Title: Vitis vinifera VIT_06s0009g02230 – Cysteine proteinase inhibitor [A5ANX3]

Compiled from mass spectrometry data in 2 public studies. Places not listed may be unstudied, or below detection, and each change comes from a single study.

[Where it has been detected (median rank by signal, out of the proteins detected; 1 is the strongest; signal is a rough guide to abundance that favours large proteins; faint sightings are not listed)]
* berry mesocarp	no. 580 of 1400 (1 study)
* young leaf (Vitis vinifera with Grapevine red blotch virus)	no. 810 of 2400 (1 study)
* young leaf	no. 830 of 2400 (1 study)
* leaf	no. 1100 of 2900 (1 study)
* leaf (Vitis vinifera with Grapevine red blotch virus)	no. 1200 of 3000 (1 study)
* leaf petiole	no. 1800 of 3900 (1 study)

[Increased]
* veraison vs pre-veraison — berry mesocarp of Niagara Rosada grapevine — 5.1-fold (n=3)
* post-veraison vs pre-veraison — berry mesocarp of Niagara Rosada grapevine — 8.3-fold (n=3)
* post-veraison vs veraison — berry mesocarp of Niagara Rosada grapevine — 1.7-fold (n=3)